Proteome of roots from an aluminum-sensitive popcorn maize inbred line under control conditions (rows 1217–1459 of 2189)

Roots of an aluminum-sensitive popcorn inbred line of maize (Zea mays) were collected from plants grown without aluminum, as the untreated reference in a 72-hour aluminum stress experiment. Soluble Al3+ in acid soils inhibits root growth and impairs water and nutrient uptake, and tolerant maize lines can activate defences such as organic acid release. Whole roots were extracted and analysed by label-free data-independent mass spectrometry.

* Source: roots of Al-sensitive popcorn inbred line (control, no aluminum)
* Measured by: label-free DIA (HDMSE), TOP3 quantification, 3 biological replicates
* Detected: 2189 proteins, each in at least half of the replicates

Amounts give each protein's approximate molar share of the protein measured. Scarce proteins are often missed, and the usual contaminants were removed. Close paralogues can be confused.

* ZEAMMB73_Zm00001d008975 Aspartate--tRNA ligase 2 cytoplasmic  210 ppm
* LOC100382413 Actin-interacting protein 1-2  210 ppm
* LOC100283456 Acetylornithine deacetylase  210 ppm
* LOC100273215 Metal-dependent protein hydrolase  210 ppm
* ZEAMMB73_Zm00001d025951 Kinesin-related protein15  210 ppm
* ZEAMMB73_Zm00001d023376 Aluminum-induced protein homolog1  210 ppm
* aoc2 Allene oxide cyclase 3 chloroplastic  210 ppm
* ZEAMMB73_Zm00001d045216 Alpha/beta-Hydrolases superfamily protein  210 ppm
* ZEAMMB73_Zm00001d053217 Proteasome subunit alpha type  200 ppm
* ZEAMMB73_Zm00001d035621 Aspartic proteinase A1  200 ppm
* LOC100282236 Putative aminotransferase class III superfamily protein  200 ppm
* LOC100856957 Glutathione S-transferase GSTU6  200 ppm
* LOC110120361 Mitochondrial import receptor subunit TOM40-1  200 ppm
* LOC103635752 ERBB-3 BINDING PROTEIN 1  200 ppm
* ZEAMMB73_Zm00001d023278 Homoserine dehydrogenase  200 ppm
* ZEAMMB73_Zm00001d025258 Dihydrolipoyllysine-residue succinyltransferase component of 2-oxoglutarate dehydrogenase complex  200 ppm
* LOC100281207 Transmembrane 9 superfamily member  200 ppm
* ZEAMMB73_Zm00001d052758 Nicalin  200 ppm
* ZEAMMB73_Zm00001d028606 Oxysterol-binding protein-related protein 3B  200 ppm
* PHB1 Prohibitin  200 ppm
* LOC100191879 Subtilisin-like protease SBT1.8  200 ppm
* LOC100281069 Glyoxylate reductase  200 ppm
* ZEAMMB73_Zm00001d031815 Patatin  200 ppm
* LOC100285758 Peptidylprolyl isomerase  200 ppm
* ZEAMMB73_Zm00001d039221 Nucleoside diphosphate kinase  200 ppm
* LOC100284045 Thioredoxin reductase  200 ppm
* ZEAMMB73_Zm00001d053776 Aldehyde dehydrogenase  200 ppm
* ZEAMMB73_Zm00001d034139 SecY protein transport family protein  200 ppm
* LOC100383393 Protein RETICULATA-RELATED 3 chloroplastic  200 ppm
* LOC100281705 MtN19-like protein  200 ppm
* LOC100283301 6,7-dimethyl-8-ribityllumazine synthase  200 ppm
* LOC100280714 3-oxoacyl-[acyl-carrier-protein] synthase III chloroplastic  200 ppm
* LOC100191540 Glycine-rich protein  200 ppm
* A0A1X7YE53 Uncharacterized protein  200 ppm
* LOC100273729 SOUL heme-binding family protein  200 ppm
* ZEAMMB73_Zm00001d004052 60S ribosomal protein L35  200 ppm
* ZEAMMB73_Zm00001d016619 Cytochrome b-c1 complex subunit Rieske, mitochondrial  200 ppm
* LOC100284680 Germin-like protein  200 ppm
* LOC100194386 Shikimate O-hydroxycinnamoyltransferase  200 ppm
* pdc2 Pyruvate decarboxylase  200 ppm
* LOC100191334 Retrovirus-related Pol polyprotein LINE-1  200 ppm
* LOC100280334 Vacuolar-type H+-pyrophosphatase5  200 ppm
* LOC100284967 Zinc finger (C3HC4-type RING finger) family protein  200 ppm
* ZEAMMB73_Zm00001d018694 T-complex protein 1 subunit epsilon  200 ppm
* ZEAMMB73_Zm00001d050339 Betaine aldehyde dehydrogenase 2 mitochondrial  200 ppm
* HIR3 Hypersensitive induced reaction3  200 ppm
* ZEAMMB73_Zm00001d053649 26S protease regulatory subunit S10B homolog B  200 ppm
* LOC100272570 Oxysterol-binding protein-related protein 3B  200 ppm
* LOC103650974 Sorting nexin 1  200 ppm
* LOC100193236 NEDD8-activating enzyme E1 regulatory subunit  190 ppm
* LOC103647867 Ras-related protein RABH1e  190 ppm
* LOC100284620 F-box protein PP2-B10  190 ppm
* LOC100192002 Calcium pump2  190 ppm
* LOC103635286 ABC transporter B family member 9  190 ppm
* ZEAMMB73_Zm00001d034777 Nicotinate phosphoribosyltransferase  190 ppm
* aox2 Ubiquinol oxidase  190 ppm
* ZEAMMB73_Zm00001d009948 Heat shock 70 kDa protein 14  190 ppm
* PPDK2 Pyruvate, phosphate dikinase 2  190 ppm
* LOC100275492 Protein LURP1  190 ppm
* LOC103644011 Inosine-5'-monophosphate dehydrogenase  190 ppm
* ZEAMMB73_Zm00001d052882 Putative TCP-1/cpn60 chaperonin family protein  190 ppm
* LOC100283397 Threonine synthase  190 ppm
* CPPS2 Ent-copalyl diphosphate synthase 2, chloroplastic  190 ppm
* LOC100283111 Mitochondrial import receptor subunit TOM40  190 ppm
* ZEAMMB73_Zm00001d004543 Rhomboid-like protein 19  190 ppm
* LOC100273126 Diaminopimelate decarboxylase 2 chloroplastic  190 ppm
* ZEAMMB73_Zm00001d003257 26S proteasome non-ATPase regulatory subunit 6  190 ppm
* LOC100283280 Enolase  190 ppm
* ZEAMMB73_Zm00001d032615 Protein TIC110 chloroplastic  190 ppm
* ZEAMMB73_Zm00001d008369 Putative TCP-1/cpn60 chaperonin family protein  190 ppm
* LOC100280306 Ornithine carbamoyltransferase chloroplastic  190 ppm
* ZEAMMB73_Zm00001d050336 Methylcrotonoyl-CoA carboxylase beta chain mitochondrial  190 ppm
* LOC100279923 NADPH--cytochrome P450 reductase  190 ppm
* ZEAMMB73_Zm00001d043261 Universal stress protein PHOS34  190 ppm
* ZEAMMB73_Zm00001d009022 NmrA-like negative transcriptional regulator family protein  190 ppm
* ZEAMMB73_Zm00001d034059 60S ribosomal protein L13a-1  190 ppm
* ZEAMMB73_Zm00001d012477 Laccase  190 ppm
* ZEAMMB73_Zm00001d004123 Lactoylglutathione lyase  190 ppm
* ZEAMMB73_Zm00001d047192 5-pentadecatrienyl resorcinol O-methyltransferase  190 ppm
* ZEAMMB73_Zm00001d006296 Valine--tRNA ligase mitochondrial 1  190 ppm
* LOC100194338 Citrate synthase  190 ppm
* LOC100272422 Cleavage and polyadenylation specificity factor (CPSF) A subunit protein  190 ppm
* LOC100274443 26S proteasome non-ATPase regulatory subunit 1 homolog  190 ppm
* A0A3B6U5S8 Uncharacterized protein  190 ppm
* ZEAMMB73_Zm00001d011673 Farnesyl diphosphate synthase2  190 ppm
* ZEAMMB73_Zm00001d032667 Threonine--tRNA ligase mitochondrial 1  190 ppm
* LOC100191418 Putative beta-D-xylosidase 7  190 ppm
* LOC103627906 26S proteasome non-ATPase regulatory subunit 12 homolog B  190 ppm
* LOC541830 Glutathione S-transferase  190 ppm
* ZEAMMB73_Zm00001d047799 Heat shock 70 kDa protein 5  190 ppm
* LOC100283145 Glycine-rich RNA-binding protein RZ1A  190 ppm
* LOC542764 Superoxide dismutase  180 ppm
* ZEAMMB73_Zm00001d030009 Haloacid dehalogenase-like hydrolase domain-containing protein Sgpp  180 ppm
* ZEAMMB73_Zm00001d003712 Abscisic acid stress ripening3  180 ppm
* ZEAMMB73_Zm00001d024393 Indole-3-glycerol phosphate synthase chloroplastic  180 ppm
* nad1 NADH-ubiquinone oxidoreductase chain 1  180 ppm
* LOC100193896 NAD(P)-binding Rossmann-fold superfamily protein  180 ppm
* ZEAMMB73_Zm00001d016439 26S protease regulatory subunit 8 homolog B  180 ppm
* LOC103629136 Heat shock protein 90-6 mitochondrial  180 ppm
* ZEAMMB73_Zm00001d024755 PTI1-like tyrosine-protein kinase 3  180 ppm
* ZEAMMB73_Zm00001d006607 HOPM interactor 7  180 ppm
* ZEAMMB73_Zm00001d037288 Putative carboxylesterase 2  180 ppm
* LOC100273952 Xylem bark cysteine peptidase 3  180 ppm
* ZEAMMB73_Zm00001d037731 Succinate--CoA ligase  180 ppm
* LOC100280388 SKP1-like protein 1A  180 ppm
* LOC103635265 Methylesterase 3  180 ppm
* LOC100273860 Peroxiredoxin  180 ppm
* ZEAMMB73_Zm00001d052202 Oxysterol-binding protein-related protein 3B  180 ppm
* LOC100191368 60S ribosomal protein L7-2  180 ppm
* ZEAMMB73_Zm00001d005238 Eukaryotic translation initiation factor 3 subunit E  180 ppm
* ZEAMMB73_Zm00001d053003 ARM repeat superfamily protein  180 ppm
* ZEAMMB73_Zm00001d032330 Pyrophosphate-energized vacuolar membrane proton pump 1  180 ppm
* LOC103639290 Calcium pump3  180 ppm
* LOC103635822 Benzoxazinone synthesis10  180 ppm
* LOC100279996 Beta-D-xylosidase 4  180 ppm
* ZEAMMB73_Zm00001d011855 Putative ADP-ribosylation factor GTPase-activating protein AGD11  180 ppm
* ZEAMMB73_Zm00001d024493 Valine--tRNA ligase mitochondrial 1  180 ppm
* ZEAMMB73_Zm00001d050383 Dihydrolipoamide acetyltransferase component of pyruvate dehydrogenase complex  180 ppm
* ZEAMMB73_Zm00001d010251 Guanosine nucleotide diphosphate dissociation inhibitor  180 ppm
* LOC100282813 Alpha-soluble NSF attachment protein  180 ppm
* ZEAMMB73_Zm00001d005159 Spermidine synthase 2  180 ppm
* GST1 Glutathione S-transferase 1  180 ppm
* CHIA Endochitinase A  180 ppm
* ZEAMMB73_Zm00001d018555 Homoserine kinase  180 ppm
* ZEAMMB73_Zm00001d003309 Amine oxidase  180 ppm
* LOC100283340 (DL)-glycerol-3-phosphatase 2  180 ppm
* LOC103654013 Aspartyl protease AED1  180 ppm
* ZEAMMB73_Zm00001d032468 Cytochrome P450 CYP84A33v1  180 ppm
* ZEAMMB73_Zm00001d020783 Coatomer subunit zeta-2  180 ppm
* ZEAMMB73_Zm00001d010672 Metacaspase type II  180 ppm
* ZEAMMB73_Zm00001d039547 Glutamine--tRNA ligase cytoplasmic  180 ppm
* LOC100285274 Peroxidase  180 ppm
* ZEAMMB73_Zm00001d030859 Serine hydroxymethyltransferase  180 ppm
* ZEAMMB73_Zm00001d029036 Hydroxyacylglutathione hydrolase cytoplasmic  180 ppm
* LOC100284105 Reticulon-like protein  180 ppm
* ZEAMMB73_Zm00001d011125 Putative USP family protein  180 ppm
* ZEAMMB73_Zm00001d022228 Ribonuclease 1  180 ppm
* ZEAMMB73_Zm00001d031212 Thiolase1  180 ppm
* ZEAMMB73_Zm00001d009652 Acidic ribosomal protein P2a-2  180 ppm
* LOC100191877 N-acetyl-gamma-glutamyl-phosphate reductase  170 ppm
* LOC100281042 Phenylalanine ammonia-lyase  170 ppm
* FER1 Ferritin-1, chloroplastic  170 ppm
* ZEAMMB73_Zm00001d042685 Glutamate-oxaloacetate transaminase4  170 ppm
* ZEAMMB73_Zm00001d037004 Ras-related protein RABA1d  170 ppm
* ZEAMMB73_Zm00001d002585 Proline--tRNA ligase cytoplasmic  170 ppm
* ZEAMMB73_Zm00001d024624 Tyrosyl-tRNA synthetase  170 ppm
* ZEAMMB73_Zm00001d043274 Insulin-degrading enzyme-like 1 peroxisomal  170 ppm
* ZEAMMB73_Zm00001d018724 Transducin family protein / WD-40 repeat family protein  170 ppm
* ZmpDCT2 Dicarboxylic acid transporter2  170 ppm
* ZEAMMB73_Zm00001d019754 Short-chain dehydrogenase TIC 32 chloroplastic  170 ppm
* ZEAMMB73_Zm00001d002902 Peroxidase 12  170 ppm
* B6TB21 Anamorsin homolog  170 ppm
* LOC100191362 Reticulon-like protein  170 ppm
* ZEAMMB73_Zm00001d002250 Putative cinnamyl alcohol dehydrogenase 1  170 ppm
* LOC103630050 Aspartic proteinase A1  170 ppm
* LOC100282444 Glycylpeptide N-tetradecanoyltransferase  170 ppm
* ZEAMMB73_Zm00001d033320 Glycosyltransferase  170 ppm
* ZEAMMB73_Zm00001d029133 Nuclear cap-binding protein subunit 1  170 ppm
* ZEAMMB73_Zm00001d028952 Alpha-L-arabinofuranosidase 1  170 ppm
* LOC541986 Glutathione reductase  170 ppm
* ZEAMMB73_Zm00001d046506 Serine/threonine-protein phosphatase 2A 65 kDa regulatory subunit A beta isoform  170 ppm
* ZEAMMB73_Zm00001d029542 Uncharacterized protein  170 ppm
* ZEAMMB73_Zm00001d034022 Tubulin beta chain  170 ppm
* ZEAMMB73_Zm00001d048114 40S ribosomal protein S23-2  170 ppm
* ZEAMMB73_Zm00001d004125 Acetyl-CoA carboxylase2  170 ppm
* LOC100283365 HXXXD-type acyl-transferase family protein  170 ppm
* LOC100283433 Cysteine protease5  170 ppm
* ZEAMMB73_Zm00001d045352 Nucleosome assembly protein 1  170 ppm
* ZEAMMB73_Zm00001d019062 Plasma membrane ATPase  170 ppm
* ZEAMMB73_Zm00001d025644 Agmatine deiminase  170 ppm
* ZEAMMB73_Zm00001d004855 Actin-7  170 ppm
* LOC100283778 Glycine-rich RNA-binding protein 2  170 ppm
* LOC100194385 Xylose isomerase  170 ppm
* LOC100272258 Putative carboxylesterase 2  170 ppm
* ZEAMMB73_Zm00001d023216 HXXXD-type acyl-transferase family protein  170 ppm
* ZEAMMB73_Zm00001d034096 Cytochrome P450 family 81 subfamily D polypeptide 8  170 ppm
* ZEAMMB73_Zm00001d013809 Protein DETOXIFICATION 40  160 ppm
* LOC100382491 Carbonic anhydrase  160 ppm
* ZEAMMB73_Zm00001d029762 Hexose transporter  160 ppm
* LOC100281219 Cobalt ion binding  160 ppm
* pht2 Inorganic phosphate transporter 1  160 ppm
* ZEAMMB73_Zm00001d016402 Coatomer subunit beta'-3  160 ppm
* LOC100279736 GTP-binding protein SAR1A  160 ppm
* ZEAMMB73_Zm00001d050125 Putative sucrose-phosphate synthase family protein isoform 1  160 ppm
* ZEAMMB73_Zm00001d033817 ILITYHIA  160 ppm
* ZEAMMB73_Zm00001d037279 Dynamin-2A  160 ppm
* ZEAMMB73_Zm00001d040704 ATP-dependent DNA helicase  160 ppm
* ZEAMMB73_Zm00001d014606 Peroxidase  160 ppm
* ZEAMMB73_Zm00001d005828 Thiol protease aleurain  160 ppm
* LOC100274310 Serine/threonine-protein phosphatase  160 ppm
* ZEAMMB73_Zm00001d025185 Eukaryotic translation initiation factor 3 subunit H  160 ppm
* LOC100286141 Retrotransposon protein SINE subclass  160 ppm
* ZEAMMB73_Zm00001d029848 Branched-chain-amino-acid aminotransferase  160 ppm
* LOC103634267 Serine/threonine-protein phosphatase  160 ppm
* A0A1X7YF02 Aldedh domain-containing protein  160 ppm
* ZEAMMB73_Zm00001d019283 Calreticulin  160 ppm
* LOC100281588 Purple acid phosphatase  160 ppm
* ZEAMMB73_Zm00001d036949 Serine/threonine-protein phosphatase PP2A-5 catalytic subunit  160 ppm
* LOC100384708 Phosphoenolpyruvate carboxylase 3  160 ppm
* ZEAMMB73_Zm00001d012815 Protein EXPORTIN 1A  160 ppm
* nfc101 Nucleosome/chromatin assembly factor group C  160 ppm
* ZEAMMB73_Zm00001d026396 Formation of crista junctions protein 1  160 ppm
* ZEAMMB73_Zm00001d038652 Thioredoxin  160 ppm
* LOC100274365 Ribulose-phosphate 3-epimerase  160 ppm
* HSP82 Heat shock protein 82  160 ppm
* ZEAMMB73_Zm00001d034320 Inosine-5'-monophosphate dehydrogenase  160 ppm
* ZEAMMB73_Zm00001d011048 ULP_PROTEASE domain-containing protein  160 ppm
* LOC103649707 Import inner membrane translocase subunit  160 ppm
* ZEAMMB73_Zm00001d047498 Serine/arginine-rich-splicing factor SR34  160 ppm
* ZEAMMB73_Zm00001d030701 Putative ribose-5-phosphate isomerase 2  160 ppm
* ZEAMMB73_Zm00001d015852 Lipoxygenase  160 ppm
* ZEAMMB73_Zm00001d017869 Aspartyl protease AED1  160 ppm
* LOC100193777 Adenylosuccinate lyase  160 ppm
* ZEAMMB73_Zm00001d031204 Alpha/beta-Hydrolases superfamily protein  160 ppm
* ZEAMMB73_Zm00001d029196 Beta-adaptin-like protein  160 ppm
* ZEAMMB73_Zm00001d038689 Proline iminopeptidase  160 ppm
* LOC100284856 Glycosyltransferase  160 ppm
* ZEAMMB73_Zm00001d019176 Pyruvate decarboxylase 2  160 ppm
* LOC100193070 Peroxisomal (S)-2-hydroxy-acid oxidase GLO4  160 ppm
* LOC100280301 Carboxypeptidase  160 ppm
* LOC100284211 ATP-dependent Clp protease proteolytic subunit  160 ppm
* LOC100191894 Shikimate dehydrogenase1  160 ppm
* ZEAMMB73_Zm00001d013099 Putative carboxylesterase 15  160 ppm
* ZEAMMB73_Zm00001d003588 Ras-related protein RABD1  160 ppm
* ZEAMMB73_Zm00001d023222 Ubiquitin-activating enzyme E1 2  160 ppm
* ZEAMMB73_Zm00001d028093 Calcium-transporting ATPase  150 ppm
* ZEAMMB73_Zm00001d048409 Cell division control protein 48 homolog D  150 ppm
* ZEAMMB73_Zm00001d050637 SAM domain family protein  150 ppm
* LOC100191571 Mannose-1-phosphate guanylyltransferase 1  150 ppm
* ZEAMMB73_Zm00001d024633 Monodehydroascorbate reductase 5 mitochondrial  150 ppm
* LOC100283967 Eukaryotic aspartyl protease family protein  150 ppm
* ZEAMMB73_Zm00001d003894 Double Clp-N motif-containing P-loop nucleoside triphosphate hydrolase superfamily protein  150 ppm
* AO1 Indole-3-acetaldehyde oxidase  150 ppm
* ZEAMMB73_Zm00001d002462 60S ribosomal protein L3-1  150 ppm
* ZEAMMB73_Zm00001d038143 GDSL esterase/lipase  150 ppm
* ALS1 Acetolactate synthase 1, chloroplastic  150 ppm
* LOC100272708 IAA-amino acid hydrolase ILR1  150 ppm
* ZEAMMB73_Zm00001d046581 Isoleucine--tRNA ligase cytoplasmic  150 ppm
* aox1 Ubiquinol oxidase  150 ppm
* LOC100285254 Dolichyl-diphosphooligosaccharide--protein glycosyltransferase subunit 1  150 ppm
* LOC100286063 Chemocyanin  150 ppm
* ZEAMMB73_Zm00001d041556 Importin subunit beta-1  150 ppm
* ZEAMMB73_Zm00001d020771 Glucose-6-phosphate isomerase  150 ppm